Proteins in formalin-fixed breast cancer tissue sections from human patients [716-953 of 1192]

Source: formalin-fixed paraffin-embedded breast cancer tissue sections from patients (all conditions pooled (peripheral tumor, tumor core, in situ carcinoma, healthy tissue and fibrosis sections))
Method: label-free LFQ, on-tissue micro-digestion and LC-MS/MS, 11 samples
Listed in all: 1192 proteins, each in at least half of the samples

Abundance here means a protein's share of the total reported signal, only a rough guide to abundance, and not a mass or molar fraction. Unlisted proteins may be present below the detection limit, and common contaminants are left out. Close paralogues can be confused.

gene	accession	name	amount (ppm)	detected_in
SUPT16H	Q9Y5B9	FACT complex subunit SPT16	86	10/11
F11R	Q9Y624	Junctional adhesion molecule A	86	9/11
COL4A1	P02462	Collagen alpha-1(IV) chain	86	8/11
PSMA5	P28066	Proteasome subunit alpha type-5	85	10/11
ENO2	P09104	Gamma-enolase	85	8/11
HDAC2/HDAC1	Q92769	Histone deacetylase 2	85	8/11
COPG1	Q9Y678	Coatomer subunit gamma-1	85	9/11
GSTM3	P21266	Glutathione S-transferase Mu 3	85	6/11
EIF3B	P55884	Eukaryotic translation initiation factor 3 subunit B	84	10/11
RPN2	P04844	Dolichyl-diphosphooligosaccharide--protein glycosyltransferase subunit 2	84	10/11
MAOB	P27338	Amine oxidase [flavin-containing] B	84	10/11
PSMD11	O00231	26S proteasome non-ATPase regulatory subunit 11	83	11/11
HSPH1	Q92598	Heat shock protein 105 kDa	83	9/11
DEK	P35659	Protein DEK	83	10/11
PAK2	Q13177	Serine/threonine-protein kinase PAK 2	83	10/11
FKBP1A	P62942	Peptidyl-prolyl cis-trans isomerase FKBP1A	83	10/11
PSMC3	P17980	26S proteasome regulatory subunit 6A	82	10/11
CA2	P00918	Carbonic anhydrase 2	82	10/11
GSTO1	P78417	Glutathione S-transferase omega-1	82	9/11
SF3A1	Q15459	Splicing factor 3A subunit 1	82	8/11
LRRC59	Q96AG4	Leucine-rich repeat-containing protein 59	82	11/11
PABPN1/BCL2L2	Q86U42	Polyadenylate-binding protein 2	81	10/11
CSE1L	P55060	Exportin-2	81	10/11
SUCLG2	Q96I99	Succinate--CoA ligase [GDP-forming] subunit beta, mitochondrial	81	8/11
PPA1	Q15181	Inorganic pyrophosphatase	81	9/11
GALK1	P51570	Galactokinase	81	10/11
DDAH1	O94760	N(G),N(G)-dimethylarginine dimethylaminohydrolase 1	80	9/11
MAT2A	P31153	S-adenosylmethionine synthase isoform type-2	80	11/11
EEF1B2	P24534	Elongation factor 1-beta	79	8/11
TUBB6	Q9BUF5	Tubulin beta-6 chain	79	10/11
ACAA2	P42765	3-ketoacyl-CoA thiolase, mitochondrial	79	8/11
SSR4	P51571	Translocon-associated protein subunit delta	79	10/11
PGRMC2	O15173	Membrane-associated progesterone receptor component 2	79	11/11
ACO1	P21399	Cytoplasmic aconitate hydratase	78	10/11
PSMB10	P40306	Proteasome subunit beta type-10	78	9/11
BCAM	P50895	Basal cell adhesion molecule	78	9/11
ERP44	Q9BS26	Endoplasmic reticulum resident protein 44	78	9/11
SRSF9	Q13242	Serine/arginine-rich splicing factor 9	78	10/11
GTF2I	P78347	General transcription factor II-I	78	10/11
AIFM1	O95831	Apoptosis-inducing factor 1, mitochondrial	77	11/11
FLNC	Q14315	Filamin-C	77	6/11
CHCHD3	Q9NX63	MICOS complex subunit MIC19	77	11/11
GBP1	P32455	Guanylate-binding protein 1	77	8/11
NSFL1C	Q9UNZ2	NSFL1 cofactor p47	77	11/11
DBN1	Q16643	Drebrin	76	9/11
LAMP1	P11279	Lysosome-associated membrane glycoprotein 1	76	7/11
SHMT2	P34897	Serine hydroxymethyltransferase, mitochondrial	76	9/11
ERGIC1	Q969X5	Endoplasmic reticulum-Golgi intermediate compartment protein 1	76	10/11
RUVBL1	Q9Y265	RuvB-like 1	76	10/11
TACSTD2	P09758	Tumor-associated calcium signal transducer 2	75	10/11
PCK2	Q16822	Phosphoenolpyruvate carboxykinase [GTP], mitochondrial	75	9/11
TXNDC17	Q9BRA2	Thioredoxin domain-containing protein 17	75	10/11
PCBP2	Q15366	Poly(rC)-binding protein 2	75	8/11
CAD	P27708	Multifunctional protein CAD	75	11/11
LAMA4	Q16363	Laminin subunit alpha-4	75	9/11
MOGS	Q13724	Mannosyl-oligosaccharide glucosidase	75	10/11
C8A	P07357	Complement component C8 alpha chain	74	7/11
RPL35A	P18077	Large ribosomal subunit protein eL33	74	6/11
CRABP1	P29762	Cellular retinoic acid-binding protein 1	74	6/11
PSMA2	P25787	Proteasome subunit alpha type-2	74	8/11
ATP6V1E1	P36543	V-type proton ATPase subunit E 1	74	9/11
ECH1	Q13011	Delta(3,5)-Delta(2,4)-dienoyl-CoA isomerase, mitochondrial	73	10/11
DNM2	P50570	Dynamin-2	73	7/11
TOR1AIP1	Q5JTV8	Torsin-1A-interacting protein 1	73	11/11
MYO1C	O00159	Unconventional myosin-Ic	73	10/11
DECR1	Q16698	2,4-dienoyl-CoA reductase [(3E)-enoyl-CoA-producing], mitochondrial	73	10/11
ADRM1	Q16186	Proteasomal ubiquitin receptor ADRM1	73	10/11
FAH	P16930	Fumarylacetoacetase	73	9/11
PSMA7/PSMA8	O14818	Proteasome subunit alpha type-7	72	8/11
TPSAB1/TPSB2/TPSD1	Q15661	Tryptase alpha/beta-1	72	7/11
SUN2	Q9UH99	SUN domain-containing protein 2	72	9/11
PDLIM3	Q53GG5	PDZ and LIM domain protein 3	72	8/11
UGP2	Q16851	UTP--glucose-1-phosphate uridylyltransferase	72	10/11
C1QBP	Q07021	Complement component 1 Q subcomponent-binding protein, mitochondrial	72	10/11
CORO1C	Q9ULV4	Coronin-1C	72	8/11
DDX6	P26196	Probable ATP-dependent RNA helicase DDX6	72	10/11
MACF1	Q9UPN3	Microtubule-actin cross-linking factor 1, isoforms 1/2/3/4/5	71	10/11
PSMD3	O43242	26S proteasome non-ATPase regulatory subunit 3	71	8/11
ACIN1	Q9UKV3	Apoptotic chromatin condensation inducer in the nucleus	71	11/11
MARS1	P56192	Methionine--tRNA ligase, cytoplasmic	70	10/11
RBBP4	Q09028	Histone-binding protein RBBP4	70	8/11
RBM39	Q14498	RNA-binding protein 39	70	10/11
PDHB	P11177	Pyruvate dehydrogenase E1 component subunit beta, mitochondrial	69	10/11
ACADM	P11310	Medium-chain specific acyl-CoA dehydrogenase, mitochondrial	69	10/11
PGM2	Q96G03	Phosphopentomutase	68	9/11
CHD4/CHD5	Q14839	Chromodomain-helicase-DNA-binding protein 4	68	10/11
GFUS	Q13630	GDP-L-fucose synthase	68	7/11
QDPR	P09417	Dihydropteridine reductase	68	11/11
XRN2	Q9H0D6	5'-3' exoribonuclease 2	68	11/11
CYFIP1/CYFIP2	Q7L576	Cytoplasmic FMR1-interacting protein 1	68	11/11
LAMB1	P07942	Laminin subunit beta-1	67	10/11
LRG1	P02750	Leucine-rich alpha-2-glycoprotein	67	7/11
PKP3	Q9Y446	Plakophilin-3	67	9/11
CSRP2	Q16527	Cysteine and glycine-rich protein 2	67	8/11
PSMC6	P62333	26S proteasome regulatory subunit 10B	67	11/11
EIF2S3B/EIF2S3	Q2VIR3	Eukaryotic translation initiation factor 2 subunit 3B	67	9/11
SUMF2	Q8NBJ7	Inactive C-alpha-formylglycine-generating enzyme 2	67	10/11
TWF1	Q12792	Twinfilin-1	66	8/11
SF3B3	Q15393	Splicing factor 3B subunit 3	66	10/11
AIP	O00170	AH receptor-interacting protein	66	11/11
ATP5F1D	P30049	ATP synthase F(1) complex subunit delta, mitochondrial	65	8/11
S100P	P25815	Protein S100-P	65	7/11
ADPRS	Q9NX46	ADP-ribosylhydrolase ARH3	65	9/11
RARS1	P54136	Arginine--tRNA ligase, cytoplasmic	65	10/11
HSD17B4	P51659	Peroxisomal multifunctional enzyme type 2	65	11/11
NAPRT	Q6XQN6	Nicotinate phosphoribosyltransferase	64	8/11
PSMA6	P60900	Proteasome subunit alpha type-6	64	10/11
API5	Q9BZZ5	Apoptosis inhibitor 5	64	9/11
KARS1	Q15046	Lysine--tRNA ligase	64	9/11
GSPT1/GSPT2	P15170	Eukaryotic peptide chain release factor GTP-binding subunit ERF3A	63	9/11
UGGT1	Q9NYU2	UDP-glucose:glycoprotein glucosyltransferase 1	63	11/11
HSP90AB2P	Q58FF8	Putative heat shock protein HSP 90-beta 2	63	8/11
GMPS	P49915	GMP synthase [glutamine-hydrolyzing]	63	7/11
FH	P07954	Fumarate hydratase, mitochondrial	63	8/11
FXR1	P51114	RNA-binding protein FXR1	63	9/11
CAPRIN1	Q14444	Caprin-1	62	8/11
DYNC1LI2	O43237	Cytoplasmic dynein 1 light intermediate chain 2	62	9/11
CRABP2	P29373	Cellular retinoic acid-binding protein 2	62	9/11
SEPTIN11	Q9NVA2	Septin-11	62	8/11
SNRNP200	O75643	U5 small nuclear ribonucleoprotein 200 kDa helicase	62	11/11
RAB14	P61106	Ras-related protein Rab-14	61	9/11
PSMD5	Q16401	26S proteasome non-ATPase regulatory subunit 5	60	10/11
ARHGEF2	Q92974	Rho guanine nucleotide exchange factor 2	60	9/11
RBM8A	Q9Y5S9	RNA-binding protein 8A	60	8/11
PSMA4	P25789	Proteasome subunit alpha type-4	60	9/11
GFPT1	Q06210	Glutamine--fructose-6-phosphate aminotransferase [isomerizing] 1	60	7/11
TMEM43	Q9BTV4	Transmembrane protein 43	59	10/11
EIF2S2	P20042	Eukaryotic translation initiation factor 2 subunit 2	59	10/11
TMX1	Q9H3N1	Thioredoxin-related transmembrane protein 1	59	9/11
DBI	P07108	Acyl-CoA-binding protein	59	9/11
SEC24C	P53992	Protein transport protein Sec24C	59	8/11
NAMPT	P43490	Nicotinamide phosphoribosyltransferase	59	10/11
UBAP2L	Q14157	Ubiquitin-associated protein 2-like	59	8/11
EIF3L	Q9Y262	Eukaryotic translation initiation factor 3 subunit L	59	9/11
ABCF1	Q8NE71	ATP-binding cassette sub-family F member 1	59	8/11
RBM4	Q9BWF3	RNA-binding protein 4	59	9/11
EIF4A2	Q14240	Eukaryotic initiation factor 4A-II	58	7/11
MAPK3	P27361	Mitogen-activated protein kinase 3	58	9/11
TPD52	P55327	Tumor protein D52	58	7/11
FKBP10	Q96AY3	Peptidyl-prolyl cis-trans isomerase FKBP10	58	8/11
FAU	P62861	Ubiquitin-like FUBI-ribosomal protein eS30 fusion protein	58	6/11
AMBP	P02760	Protein AMBP	58	6/11
S100A9	P06702	Protein S100-A9	58	8/11
IFI16	Q16666	Gamma-interferon-inducible protein 16	58	8/11
CNPY2	Q9Y2B0	Protein canopy homolog 2	57	9/11
PCNP	Q8WW12	PEST proteolytic signal-containing nuclear protein	57	8/11
ACBD3	Q9H3P7	Golgi resident protein GCP60	57	8/11
DNAJB1	P25685	DnaJ homolog subfamily B member 1	57	7/11
ALDH7A1	P49419	Alpha-aminoadipic semialdehyde dehydrogenase	57	9/11
LTBP2	Q14767	Latent-transforming growth factor beta-binding protein 2	57	6/11
MCAM	P43121	Cell surface glycoprotein MUC18	56	6/11
GOT1	P17174	Aspartate aminotransferase, cytoplasmic	56	9/11
OGDH	Q02218	2-oxoglutarate dehydrogenase complex component E1	55	7/11
SEC31A	O94979	Protein transport protein Sec31A	55	9/11
DHX15	O43143	ATP-dependent RNA helicase DHX15	55	8/11
SEPTIN8	Q92599	Septin-8	55	9/11
NEDD8	Q15843	Ubiquitin-like protein NEDD8	55	9/11
QARS1	P47897	Glutamine--tRNA ligase	55	9/11
PDHA1	P08559	Pyruvate dehydrogenase E1 component subunit alpha, somatic form, mitochondrial	55	10/11
ECHS1	P30084	Enoyl-CoA hydratase, mitochondrial	55	10/11
TUBB3	Q13509	Tubulin beta-3 chain	55	7/11
PPM1A/PPM1B	P35813	Protein phosphatase 1A	55	10/11
PLIN2	Q99541	Perilipin-2	55	6/11
PSMA3	P25788	Proteasome subunit alpha type-3	55	9/11
ATP6V1G1/ATP6V1G2	O75348	V-type proton ATPase subunit G 1	54	11/11
TAP1	Q03518	Antigen peptide transporter 1	54	9/11
NDUFS1	P28331	NADH-ubiquinone oxidoreductase 75 kDa subunit, mitochondrial	54	10/11
CTBP1	Q13363	C-terminal-binding protein 1	54	9/11
ARPC5	O15511	Actin-related protein 2/3 complex subunit 5	54	7/11
GSS	P48637	Glutathione synthetase	53	8/11
LRP1	Q07954	Prolow-density lipoprotein receptor-related protein 1	53	6/11
LYPLA1	O75608	Acyl-protein thioesterase 1	53	8/11
SNU13	P55769	NHP2-like protein 1	53	6/11
ICAM1	P05362	Intercellular adhesion molecule 1	53	9/11
AGT	P01019	Angiotensinogen	53	8/11
NARS1	O43776	Asparagine--tRNA ligase, cytoplasmic	52	11/11
TES	Q9UGI8	Testin	52	8/11
ARCN1	P48444	Coatomer subunit delta	52	9/11
SEC16A	O15027	Protein transport protein Sec16A	52	11/11
TNS1	Q9HBL0	Tensin-1	52	8/11
ZC3HAV1	Q7Z2W4	Zinc finger CCCH-type antiviral protein 1	52	11/11
ERLIN2	O94905	Erlin-2	52	8/11
JPT2	Q9H910	Jupiter microtubule associated homolog 2	52	7/11
PFKP	Q01813	ATP-dependent 6-phosphofructokinase, platelet type	52	8/11
DDX21	Q9NR30	Nucleolar RNA helicase 2	51	8/11
SSR1	P43307	Translocon-associated protein subunit alpha	51	8/11
SEC23A	Q15436	Protein transport protein Sec23A	51	10/11
EFHD1	Q9BUP0	EF-hand domain-containing protein D1	51	7/11
SF3A3	Q12874	Splicing factor 3A subunit 3	51	9/11
UPF1	Q92900	Regulator of nonsense transcripts 1	50	9/11
SAFB	Q15424	Scaffold attachment factor B1	50	9/11
CYRIB	Q9NUQ9	CYFIP-related Rac1 interactor B	50	9/11
CSTB	P04080	Cystatin-B	50	8/11
MCM3	P25205	DNA replication licensing factor MCM3	50	8/11
BZW2	Q9Y6E2	eIF5-mimic protein 1	49	7/11
CYB5R3	P00387	NADH-cytochrome b5 reductase 3	49	7/11
PNP	P00491	Purine nucleoside phosphorylase	49	10/11
NAP1L1	P55209	Nucleosome assembly protein 1-like 1	49	8/11
HEBP1	Q9NRV9	Heme-binding protein 1	49	9/11
SARS1	P49591	Serine--tRNA ligase, cytoplasmic	49	7/11
ENAH	Q8N8S7	Protein enabled homolog	49	7/11
ESYT1	Q9BSJ8	Extended synaptotagmin-1	49	11/11
LRBA	P50851	Lipopolysaccharide-responsive and beige-like anchor protein	49	9/11
ECI1	P42126	Enoyl-CoA delta isomerase 1, mitochondrial	49	8/11
PDXDC1	Q6P996	Pyridoxal-dependent decarboxylase domain-containing protein 1	48	10/11
SRP14	P37108	Signal recognition particle 14 kDa protein	48	10/11
EIF3E	P60228	Eukaryotic translation initiation factor 3 subunit E	48	9/11
RANGAP1	P46060	Ran GTPase-activating protein 1	48	9/11
SNRPA1	P09661	U2 small nuclear ribonucleoprotein A'	48	8/11
ASPH	Q12797	Aspartyl/asparaginyl beta-hydroxylase	48	8/11
TRPS1	Q9UHF7	Zinc finger transcription factor Trps1	48	8/11
DSG2	Q14126	Desmoglein-2	48	8/11
HCFC1	P51610	Host cell factor 1	48	8/11
EIF3J	O75822	Eukaryotic translation initiation factor 3 subunit J	47	8/11
EHD4	Q9H223	EH domain-containing protein 4	47	10/11
RBM25	P49756	RNA-binding protein 25	47	8/11
LXN	Q9BS40	Latexin	47	6/11
PPP1R7	Q15435	Protein phosphatase 1 regulatory subunit 7	47	9/11
ACADVL	P49748	Very long-chain specific acyl-CoA dehydrogenase, mitochondrial	47	10/11
NACA	Q13765	Nascent polypeptide-associated complex subunit alpha	47	7/11
ERO1A	Q96HE7	ERO1-like protein alpha	47	9/11
PSMB5	P28074	Proteasome subunit beta type-5	46	6/11
ISOC1	Q96CN7	Isochorismatase domain-containing protein 1	46	10/11
GDI1	P31150	Rab GDP dissociation inhibitor alpha	46	6/11
ACOT1/ACOT2	Q86TX2	Acyl-coenzyme A thioesterase 1	46	8/11
MOB1A/MOB1B	Q9H8S9	MOB kinase activator 1A	46	10/11
TOM1	O60784	Target of Myb1 membrane trafficking protein	46	9/11
SHTN1	A0MZ66	Shootin-1	46	8/11
AHSA1	O95433	Activator of 90 kDa heat shock protein ATPase homolog 1	45	7/11
CYB5R1	Q9UHQ9	NADH-cytochrome b5 reductase 1	45	9/11
CDC42	P60953	Cell division control protein 42 homolog	45	8/11
RCN3	Q96D15	Reticulocalbin-3	45	7/11
TPM2	P07951	Tropomyosin beta chain	45	7/11
THUMPD1	Q9NXG2	THUMP domain-containing protein 1	45	8/11
PRKAR1A	P10644	cAMP-dependent protein kinase type I-alpha regulatory subunit	45	9/11
RSL1D1	O76021	Ribosomal L1 domain-containing protein 1	45	7/11
NOP58	Q9Y2X3	Nucleolar protein 58	45	8/11
PSMC5	P62195	26S proteasome regulatory subunit 8	45	7/11